# VIT_19s0014g04660 NAD(P)H dehydrogenase (quinone) in Vitis vinifera

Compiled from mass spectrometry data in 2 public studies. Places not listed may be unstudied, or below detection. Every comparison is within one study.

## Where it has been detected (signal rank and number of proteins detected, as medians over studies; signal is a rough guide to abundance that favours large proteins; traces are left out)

- berry skin (Vitis vinifera with Vitis labrusca)	rank 47 of 820 (1 study)
- berry skin (Vitis vinifera with Vitis berlandieri with Vitis riparia)	rank 160 of 1000 (1 study)
- berry skin	rank 170 of 1000 (1 study)
- berry mesocarp	rank 320 of 1400 (1 study)

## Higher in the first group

- berry mesocarp of Niagara Rosada grapevine | veraison vs pre-veraison | 3.6-fold (n=3)
- berry mesocarp of Niagara Rosada grapevine | post-veraison vs pre-veraison | 4.4-fold (n=3)